== Oryza sativa ornithine carbamoyltransferase (OsJ_08078) ==

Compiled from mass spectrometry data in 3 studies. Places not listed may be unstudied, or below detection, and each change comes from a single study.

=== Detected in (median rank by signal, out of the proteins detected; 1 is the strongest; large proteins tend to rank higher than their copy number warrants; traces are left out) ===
• seed; #550 of 6000 (1 study)
• cultured cells; #450 of 1900 (1 study)
• leaf; #960 of 7700 (2 studies, 590 to 1300)